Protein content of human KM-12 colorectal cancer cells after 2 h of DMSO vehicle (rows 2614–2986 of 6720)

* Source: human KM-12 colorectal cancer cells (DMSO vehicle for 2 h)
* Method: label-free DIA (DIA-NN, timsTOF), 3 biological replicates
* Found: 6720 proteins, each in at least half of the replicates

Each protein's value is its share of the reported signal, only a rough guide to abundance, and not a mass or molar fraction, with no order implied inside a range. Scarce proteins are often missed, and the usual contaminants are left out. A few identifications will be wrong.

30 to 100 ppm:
gene name	description
AAGAB	Alpha- and gamma-adaptin-binding protein p34
ABCC4	ATP-binding cassette sub-family C member 4
ABHD12	Lysophosphatidylserine lipase ABHD12
ACAT2	Acetyl-CoA acetyltransferase, cytosolic
ACBD3	Golgi resident protein GCP60
ACO1	Cytoplasmic aconitate hydratase
ACSS1	Acetyl-coenzyme A synthetase 2-like, mitochondrial
ACTR1B	Beta-centractin
ADAM10	Disintegrin and metalloproteinase domain-containing protein 10
ADGRE5	Adhesion G protein-coupled receptor E5
AFG2B	ATPase family gene 2 protein homolog B
AGFG1	Arf-GAP domain and FG repeat-containing protein 1
AGL	Glycogen debranching enzyme
AGPS	Alkyldihydroxyacetonephosphate synthase, peroxisomal
AIP	AH receptor-interacting protein
AK1	Adenylate kinase isoenzyme 1
AKAP9	A-kinase anchor protein 9
ALDH1L2	Mitochondrial 10-formyltetrahydrofolate dehydrogenase
ALDH6A1	Methylmalonate-semialdehyde/malonate-semialdehyde dehydrogenase [acylating], mitochondrial
ANAPC7	Anaphase-promoting complex subunit 7
ANKHD1	Ankyrin repeat and KH domain-containing protein 1
ANKLE2	Ankyrin repeat and LEM domain-containing protein 2
ANKRD17	Ankyrin repeat domain-containing protein 17
ANKRD28	Serine/threonine-protein phosphatase 6 regulatory ankyrin repeat subunit A
ANO1	Anoctamin-1
ARFGEF2	Brefeldin A-inhibited guanine nucleotide-exchange protein 2
ARHGAP1	Rho GTPase-activating protein 1
ARID4B	AT-rich interactive domain-containing protein 4B
ARL2	ADP-ribosylation factor-like protein 2
ATAD2	ATPase family AAA domain-containing protein 2
ATG4B	Cysteine protease ATG4B
ATP2C1	Calcium-transporting ATPase type 2C member 1
ATP5MK	ATP synthase F(0) complex subunit k, mitochondrial
AVEN	Cell death regulator Aven
BAG1	BAG family molecular chaperone regulator 1
BAIAP2	BAR/IMD domain-containing adapter protein 2
BCL2L13	Bcl-2-like protein 13
BIRC5	Baculoviral IAP repeat-containing protein 5
BPTF	Nucleosome-remodeling factor subunit BPTF
BRD2	Bromodomain-containing protein 2
C8orf33	UPF0488 protein C8orf33
CARD19	Caspase recruitment domain-containing protein 19
CAVIN1	Caveolae-associated protein 1
CBX8	Chromobox protein homolog 8
CCDC134	Coiled-coil domain-containing protein 134
CCDC6	Coiled-coil domain-containing protein 6
CDCA5	Sororin
CDK5	Cyclin-dependent kinase 5
CDK6	Cyclin-dependent kinase 6
CEP76	Centrosomal protein of 76 kDa
CEP85	Centrosomal protein of 85 kDa
CFAP20	Cilia- and flagella-associated protein 20
CGAS	Cyclic GMP-AMP synthase
CGN	Cingulin
CHAF1B	Chromatin assembly factor 1 subunit B
CHD1L	Chromodomain-helicase-DNA-binding protein 1-like
CHMP3	Charged multivesicular body protein 3
CHRAC1	Chromatin accessibility complex protein 1
CHTF18	Chromosome transmission fidelity protein 18 homolog
CIT	Citron Rho-interacting kinase
CLIP2	CAP-Gly domain-containing linker protein 2
CLTB	Clathrin light chain B
CMC2	COX assembly mitochondrial protein 2 homolog
CNN3	Calponin-3
CNP	2',3'-cyclic-nucleotide 3'-phosphodiesterase
COA7	Cytochrome c oxidase assembly factor 7
COASY	Bifunctional coenzyme A synthase
COG2	Conserved oligomeric Golgi complex subunit 2
COG6	Conserved oligomeric Golgi complex subunit 6
COL17A1	Collagen alpha-1(XVII) chain
COPS6	COP9 signalosome complex subunit 6
COPS7B	COP9 signalosome complex subunit 7b
COPS8	COP9 signalosome complex subunit 8
CRYBG1	Beta/gamma crystallin domain-containing protein 1
CRYZ	Quinone oxidoreductase
CSTF2	Cleavage stimulation factor subunit 2
CUL2	Cullin-2
CYTH3/CYTH2	Cytohesin-3
D2HGDH	D-2-hydroxyglutarate dehydrogenase, mitochondrial
DBR1	Lariat debranching enzyme
DCUN1D1	DCN1-like protein 1
DDI2	Protein DDI1 homolog 2
DDX19A	ATP-dependent RNA helicase DDX19A
DENND4C	DENN domain-containing protein 4C
DHODH	Dihydroorotate dehydrogenase (quinone), mitochondrial
DHX35	Probable ATP-dependent RNA helicase DHX35
DHX38	Pre-mRNA-splicing factor ATP-dependent RNA helicase PRP16
DHX8	ATP-dependent RNA helicase DHX8
DLG3	Disks large homolog 3
DOCK7	Dedicator of cytokinesis protein 7
DRAP1	Dr1-associated corepressor
EDC3	Enhancer of mRNA-decapping protein 3
EFNB1	Ephrin-B1
EHMT2	Histone-lysine N-methyltransferase EHMT2
EIF2B2	Translation initiation factor eIF2B subunit beta
ELF3	ETS-related transcription factor Elf-3
ELOB	Elongin-B
ELOC	Elongin-C
EMC8	ER membrane protein complex subunit 8
ENAH	Protein enabled homolog
EPHX1	Epoxide hydrolase 1
EPS15	Epidermal growth factor receptor substrate 15
ESRP2	Epithelial splicing regulatory protein 2
EXOC5	Exocyst complex component 5
EXOC7	Exocyst complex component 7
F3	Tissue factor
FAM32A	Protein FAM32A
FBXL6	F-box/LRR-repeat protein 6
FIS1	Mitochondrial fission 1 protein
FKBP8	Peptidyl-prolyl cis-trans isomerase FKBP8
FLOT2	Flotillin-2
FMNL2	Formin-like protein 2
GALM	Galactose mutarotase
GFUS	GDP-L-fucose synthase
GLE1	mRNA export factor GLE1
GMPPB	Mannose-1-phosphate guanylyltransferase catalytic subunit beta
GNAI2	Guanine nucleotide-binding protein G(i) subunit alpha-2
GNE	Bifunctional UDP-N-acetylglucosamine 2-epimerase/N-acetylmannosamine kinase
GOLGA4	Golgin subfamily A member 4
GOLGB1	Golgin subfamily B member 1
GOLIM4	Golgi integral membrane protein 4
GPAT3	Glycerol-3-phosphate acyltransferase 3
GSK3B	Glycogen synthase kinase-3 beta
GTF2E1	General transcription factor IIE subunit 1
GTPBP10	GTP-binding protein 10
HARS2	Histidine--tRNA ligase, mitochondrial
HAUS5	HAUS augmin-like complex subunit 5
HEBP1	Heme-binding protein 1
HID1	Protein HID1
HMGCL	Hydroxymethylglutaryl-CoA lyase, mitochondrial
HMGN5	High mobility group nucleosome-binding domain-containing protein 5
HSPH1	Heat shock protein 105 kDa
IMP4	U3 small nucleolar ribonucleoprotein protein IMP4
INTS10	Integrator complex subunit 10
IPO7	Importin-7
ISG20	Interferon-stimulated gene 20 kDa protein
ITGA2	Integrin alpha-2
ITGA3	Integrin alpha-3
JUND	Transcription factor JunD
KIF13B	Kinesin-like protein KIF13B
KIF18B	Kinesin-like protein KIF18B
KIF20A	Kinesin-like protein KIF20A
KIFAP3	Kinesin-associated protein 3
KNSTRN	Small kinetochore-associated protein
L2HGDH	L-2-hydroxyglutarate dehydrogenase, mitochondrial
LACTB	Serine beta-lactamase-like protein LACTB, mitochondrial
LCLAT1	Lysocardiolipin acyltransferase 1
LCMT1	Leucine carboxyl methyltransferase 1
LCN2	Neutrophil gelatinase-associated lipocalin
LEMD2	LEM domain-containing protein 2
LLGL1	Lethal(2) giant larvae protein homolog 1
LMAN2L	VIP36-like protein
LRRC1	Leucine-rich repeat-containing protein 1
LRRC8A	Volume-regulated anion channel subunit LRRC8A
LTN1	E3 ubiquitin-protein ligase listerin
MAFG	Transcription factor MafG
MAP1LC3B2/MAP1LC3B	Microtubule-associated protein 1 light chain 3 beta 2
MAP2K1	Dual specificity mitogen-activated protein kinase kinase 1
MAP3K20	Mitogen-activated protein kinase kinase kinase 20
MAP3K4	Mitogen-activated protein kinase kinase kinase 4
MAPK14	Mitogen-activated protein kinase 14
MAX	Protein max
MDN1	Midasin
MECR	Enoyl-[acyl-carrier-protein] reductase, mitochondrial
MED24	Mediator of RNA polymerase II transcription subunit 24
MGAM2	Probable maltase-glucoamylase 2
MGAT5	Alpha-1,6-mannosylglycoprotein 6-beta-N-acetylglucosaminyltransferase A
MGME1	Mitochondrial genome maintenance exonuclease 1
MIS12	Protein MIS12 homolog
MKRN2	E3 ubiquitin-protein ligase makorin-2
MLLT1	Protein ENL
MMAB	Corrinoid adenosyltransferase MMAB
MMGT1	ER membrane protein complex subunit 5
MORC2	ATPase MORC2
MORC3	MORC family CW-type zinc finger protein 3
MPP7	MAGUK p55 subfamily member 7
MPST	3-mercaptopyruvate sulfurtransferase
MRM3	rRNA methyltransferase 3, mitochondrial
MRPL27	Large ribosomal subunit protein bL27m
MRPL30	Large ribosomal subunit protein uL30m
MRPL35	Large ribosomal subunit protein bL35m
MRPL57	Large ribosomal subunit protein mL63
MRPS14	Small ribosomal subunit protein uS14m
MT-ND2	NADH-ubiquinone oxidoreductase chain 2
MTARC2	Mitochondrial amidoxime reducing component 2
MTCH1	Mitochondrial carrier homolog 1
MYCBP	c-Myc-binding protein
MYO5B	Unconventional myosin-Vb
NAB1	NGFI-A-binding protein 1
NACC1	Nucleus accumbens-associated protein 1
NCSTN	Nicastrin
NDRG3	Protein NDRG3
NDUFAF4	NADH dehydrogenase [ubiquinone] 1 alpha subcomplex assembly factor 4
NDUFS5	NADH dehydrogenase [ubiquinone] iron-sulfur protein 5
NDUFV3	NADH dehydrogenase [ubiquinone] flavoprotein 3, mitochondrial
NFIB	Nuclear factor 1 B-type
NFIC	Nuclear factor 1 C-type
NFX1	Transcriptional repressor NF-X1
NIF3L1	NIF3-like protein 1
NIPSNAP2	Protein NipSnap homolog 2
NOL8	Nucleolar protein 8
NPC1	NPC intracellular cholesterol transporter 1
NRDC	Nardilysin
NSMCE4A	Non-structural maintenance of chromosomes element 4 homolog A
NT5C	5'(3')-deoxyribonucleotidase, cytosolic type
NT5DC3	5'-nucleotidase domain-containing protein 3
NUCKS1	Nuclear ubiquitous casein and cyclin-dependent kinase substrate 1
NUDCD3	NudC domain-containing protein 3
NUDT5	ADP-sugar pyrophosphatase
NUP37	Nucleoporin Nup37
NUP58	Nucleoporin p58/p45
OAS3	2'-5'-oligoadenylate synthase 3
OSTF1	Osteoclast-stimulating factor 1
PAK2	Serine/threonine-protein kinase PAK 2
PALS2	Protein PALS2
PAPOLA	Poly(A) polymerase alpha
PARD6B	Partitioning defective 6 homolog beta
PCCB	Propionyl-CoA carboxylase beta chain, mitochondrial
PCNP	PEST proteolytic signal-containing nuclear protein
PDIA5	Protein disulfide-isomerase A5
PDZD11	PDZ domain-containing protein 11
PEF1	Peflin
PEG10	Retrotransposon-derived protein PEG10
PEX3	Peroxisomal biogenesis factor 3
PFAS	Phosphoribosylformylglycinamidine synthase
PGM2	Phosphopentomutase
PGM3	Phosphoacetylglucosamine mutase
PIGG	GPI ethanolamine phosphate transferase 2, catalytic subunit
PIK3C2A	Phosphatidylinositol 4-phosphate 3-kinase C2 domain-containing subunit alpha
PIR	Pirin
PITRM1	Presequence protease, mitochondrial
PIWIL1	Piwi-like protein 1
PKN2	Serine/threonine-protein kinase N2
PLA2G4A	Cytosolic phospholipase A2
PLBD1	Phospholipase B-like 1
PLCB4	1-phosphatidylinositol 4,5-bisphosphate phosphodiesterase beta-4
PLIN3	Perilipin-3
PLPP3	Phospholipid phosphatase 3
PMM2	Phosphomannomutase 2
POFUT1	GDP-fucose protein O-fucosyltransferase 1
POGZ	Pogo transposable element with ZNF domain
POLB	DNA polymerase beta
POLD2	DNA polymerase delta subunit 2
POLR2F	DNA-directed RNA polymerases I, II, and III subunit RPABC2
POLR2K	DNA-directed RNA polymerases I, II, and III subunit RPABC4
POTEI	POTE ankyrin domain family member I
PPIL3	Peptidyl-prolyl cis-trans isomerase-like 3
PPP6C	Serine/threonine-protein phosphatase 6 catalytic subunit
PRCC	Proline-rich protein PRCC
PRKAB1	5'-AMP-activated protein kinase subunit beta-1
PSMD9	26S proteasome non-ATPase regulatory subunit 9
PTCD1	Pentatricopeptide repeat-containing protein 1, mitochondrial
PTP4A1	Protein tyrosine phosphatase type IVA 1
QDPR	Dihydropteridine reductase
QPCTL	Glutaminyl-peptide cyclotransferase-like protein
RAB22A	Ras-related protein Rab-22A
RAB8A	Ras-related protein Rab-8A
RALGAPA2	Ral GTPase-activating protein subunit alpha-2
RANBP3	Ran-binding protein 3
RANBP9	Ran-binding protein 9
RBPJ	Recombining binding protein suppressor of hairless
RDH10	Retinol dehydrogenase 10
RHBDD2	Rhomboid domain-containing protein 2
RHOT1	Mitochondrial Rho GTPase 1
RICTOR	Rapamycin-insensitive companion of mTOR
RIOK3	Serine/threonine-protein kinase RIO3
RMC1	Regulator of MON1-CCZ1 complex
RNF2	E3 ubiquitin-protein ligase RING2
RNMT	mRNA cap guanine-N(7) methyltransferase
RPA2	Replication protein A 32 kDa subunit
RPP25	Ribonuclease P protein subunit p25
RPP30	Ribonuclease P protein subunit p30
RPRD2	Regulation of nuclear pre-mRNA domain-containing protein 2
RPS6KA3	Ribosomal protein S6 kinase alpha-3
RRAGA	Ras-related GTP-binding protein A
RREB1	Ras-responsive element-binding protein 1
RRP36	Ribosomal RNA processing protein 36 homolog
RSBN1	Lysine-specific demethylase 9
S100A4	Protein S100-A4
SARG	Specifically androgen-regulated gene protein
SARS2	Serine--tRNA ligase, mitochondrial
SCAF11	Protein SCAF11
SCARB2	Lysosome membrane protein 2
SDCBP2	Syntenin-2
SELENOF	Selenoprotein F
SEMA4B	Semaphorin-4B
SFXN3	Sideroflexin-3
SH3BP4	SH3 domain-binding protein 4
SH3GL1	Endophilin-A2
SHC1	SHC-transforming protein 1
SHCBP1	SHC SH2 domain-binding protein 1
SIPA1L3	Signal-induced proliferation-associated 1-like protein 3
SLC25A10	Mitochondrial dicarboxylate carrier
SLC25A22	Mitochondrial glutamate carrier 1
SLC35A4	SLC35A4 upstream open reading frame protein
SLC38A10	Solute carrier family 38 member 10
SLC4A7	Sodium bicarbonate cotransporter 3
SNX2	Sorting nexin-2
SNX27	Sorting nexin-27
SNX6	Sorting nexin-6
SNX8	Sorting nexin-8
SPAG5	Sperm-associated antigen 5
SPEN	Msx2-interacting protein
SRA1	Steroid receptor RNA activator 1
SRCAP	Helicase SRCAP
STAG1	Cohesin subunit SA-1
STIM1	Stromal interaction molecule 1
STK4	Serine/threonine-protein kinase 4
SUCLA2	Succinate--CoA ligase [ADP-forming] subunit beta, mitochondrial
SUGP1	SURP and G-patch domain-containing protein 1
SUMF2	Inactive C-alpha-formylglycine-generating enzyme 2
SUN2	SUN domain-containing protein 2
TAF12	Transcription initiation factor TFIID subunit 12
TAOK1	Serine/threonine-protein kinase TAO1
TCF12	Transcription factor 12
TEAD1	Transcriptional enhancer factor TEF-1
TENT4B	Terminal nucleotidyltransferase 4B
TFIP11	Tuftelin-interacting protein 11
THOP1	Thimet oligopeptidase
TJP3	Tight junction protein ZO-3
TKFC	Triokinase/FMN cyclase
TLE3	Transducin-like enhancer protein 3
TM9SF1	Transmembrane 9 superfamily member 1
TMEM135	Transmembrane protein 135
TMEM263	Transmembrane protein 263
TOP3A	DNA topoisomerase 3-alpha
TPD52	Tumor protein D52
TRAF2	TNF receptor-associated factor 2
TRMT61A	tRNA (adenine(58)-N(1))-methyltransferase catalytic subunit TRMT61A
TTC9C	Tetratricopeptide repeat protein 9C
TTN	Titin
TXLNG	Gamma-taxilin
UBE2A	Ubiquitin-conjugating enzyme E2 A
UBE2V2	Ubiquitin-conjugating enzyme E2 variant 2
UBE3A	Ubiquitin-protein ligase E3A
UBL4A	Ubiquitin-like protein 4A
UHRF2	E3 ubiquitin-protein ligase UHRF2
UMPS	Uridine 5'-monophosphate synthase
UNC119B	Protein unc-119 homolog B
USP12	Ubiquitin carboxyl-terminal hydrolase 12
USP15	Ubiquitin carboxyl-terminal hydrolase 15
USP28	Ubiquitin carboxyl-terminal hydrolase 28
USP42	Ubiquitin carboxyl-terminal hydrolase 42
UXT	Protein UXT
VAC14	Protein VAC14 homolog
VIPAS39	Spermatogenesis-defective protein 39 homolog
VKORC1	Vitamin K epoxide reductase complex subunit 1
VPS37B	Vacuolar protein sorting-associated protein 37B
VPS45	Vacuolar protein sorting-associated protein 45
VPS50	Syndetin
VPS52	Vacuolar protein sorting-associated protein 52 homolog
WASL	Actin nucleation-promoting factor WASL
WDR26	WD repeat-containing protein 26
WDR76	WD repeat-containing protein 76
WRAP53	Telomerase Cajal body protein 1
WTAP	Pre-mRNA-splicing regulator WTAP
XPO5	Exportin-5
YEATS2	YEATS domain-containing protein 2
YIPF4	Protein YIPF4
YJU2	Splicing factor YJU2
YTHDC2	3'-5' RNA helicase YTHDC2
ZC3H7B	Zinc finger CCCH domain-containing protein 7B
ZCCHC3	Zinc finger CCHC domain-containing protein 3
ZCCHC4	rRNA N(6)-adenosine-methyltransferase ZCCHC4
ZDHHC13	Palmitoyltransferase ZDHHC13
ZFP36L2	mRNA decay activator protein ZFP36L2
ZFPL1	Zinc finger protein-like 1
ZNF143	Zinc finger protein 143
ZNF324	Zinc finger protein 324A
ZNF428	Zinc finger protein 428
ZNF593	Zinc finger protein 593
ZNHIT6	Box C/D snoRNA protein 1
ZYX	Zyxin